Title: SMT3 (Ubiquitin-like protein SMT3) in Saccharomyces cerevisiae

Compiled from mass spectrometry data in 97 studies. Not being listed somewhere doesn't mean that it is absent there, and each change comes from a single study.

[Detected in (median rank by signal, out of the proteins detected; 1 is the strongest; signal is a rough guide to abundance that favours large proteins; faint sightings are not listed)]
colonies; no. 110 of 2500 (1 study)
cultured cells; no. 460 of 2800 (90 studies, middle half 320 to 760)
meiotic cells; no. 460 of 2600 (1 study)

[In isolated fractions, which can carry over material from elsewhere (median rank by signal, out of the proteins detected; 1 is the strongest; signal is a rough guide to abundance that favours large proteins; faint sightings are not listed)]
cultured cells, cytosol; no. 300 of 2600 (1 study)
cultured cells, pellet fraction (high molecular weight complexes); no. 240 of 830 (1 study)
cultured cells, soluble fraction; no. 610 of 2700 (2 studies, 480 to 730)
cultured cells, 12,000 g pellet; no. 760 of 3600 (1 study)
cultured cells, 24,000 g pellet; no. 780 of 3400 (1 study)
cultured cells, 1,000 g pellet; no. 900 of 3900 (1 study)
cultured cells, 6,000 g pellet; no. 960 of 4000 (1 study)
cultured cells, 3,000 g pellet; no. 1100 of 3900 (1 study)

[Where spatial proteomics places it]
cytosol; yeast cells

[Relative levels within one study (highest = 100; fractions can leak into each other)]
fractions of cultured cells: whole 100, crude membranes 20, ER membranes, Rtn1 immunoisolation 13, carbonate-washed membranes 7
fractions of cultured cells: cytosol 100, 1,000 g pellet 33, 3,000 g pellet 32, 12,000 g pellet 32, down to 78,000 g pellet 10

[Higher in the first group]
37 °C for 60 min vs 25 °C, Hsf1-depleted Msn2/4-deleted cells [Saccharomyces cerevisiae cells]: 4.5-fold (n=3)
Hsf1 depletion with Msn2/Msn4 deletion vs wild type, at 37 °C for 60 min [Saccharomyces cerevisiae cells]: 4.3-fold (n=3)
42 °C for 30 min vs 25 °C, control strain [Saccharomyces cerevisiae anchor-away strain cells]: 2-fold (n=3)
42 °C for 30 min vs 25 °C, Hsf1-depleted Msn2/4-deleted cells [Saccharomyces cerevisiae anchor-away strain cells]: 2.1-fold (n=3)
PAN3 deletion vs wild type [Saccharomyces cerevisiae cells]: 1.7-fold (n=4)
41°C for 4 h vs 25°C, in wild-type [Saccharomyces cerevisiae BY4741 cells grown in YPD]: 2.2-fold (n=3)
tif51A-3 eIF5A mutant vs wild-type, both at 25°C [Saccharomyces cerevisiae BY4741 cells grown in YPD]: 2.2-fold (n=3)
desiccated and rehydrated soluble fraction vs total lysate [clarified lysate of Saccharomyces cerevisiae BY4742 cells from log-phase culture]: 2.4-fold (n=3)
prior heat shock vs no heat shock, 1 h glucose starvation [haploid Saccharomyces cerevisiae cells grown in SCD medium]: 2.2-fold (n=4)
37 °C vs 23 °C in wild type [mitochondria isolated from Saccharomyces cerevisiae YPH499 cells]: 2.6-fold (n=4)

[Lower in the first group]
0.45 mM H2O2 (15 min) vs untreated, monosome fraction [sucrose gradient fractions of formaldehyde-crosslinked cytoplasmic extracts from Saccharomyces cerevisiae BY4741 cells]: 4.3-fold (n=4)
spe1 deletion vs wild type, both under 6 h nitrogen starvation [Saccharomyces cerevisiae BY4741 yeast cells]: 1.5-fold (n=4)
atg13 pho81 double deletion vs wild type, both under phosphate starvation [Saccharomyces cerevisiae W303-derived yeast cells]: 1.5-fold (n=3)
atg13 deletion vs wild type, both under nitrogen starvation [Saccharomyces cerevisiae W303-derived yeast cells]: 1.5-fold (n=3)
atg13 pho81 double deletion vs wild type, both under nitrogen starvation [Saccharomyces cerevisiae W303-derived yeast cells]: 1.7-fold (n=3)
ethanol vs glucose as carbon source, wild type [Saccharomyces cerevisiae cells]: 1.8-fold (n=4)

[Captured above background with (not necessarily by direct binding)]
TurboID-V5-Rts3 vs TurboID-V5-Envy [streptavidin pull-downs from biotin-labelled Saccharomyces cerevisiae cells treated with rapamycin (200 ng/ml, 30 min)]: quantified only in TurboID-Rts3 (n=3)

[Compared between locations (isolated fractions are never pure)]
pellet vs supernatant fraction, unstressed [high-speed sedimentation fractions of cross-linked lysate of Saccharomyces cerevisiae cells expressing Myc-tagged Tpk3]: 2.7-fold higher (n=3)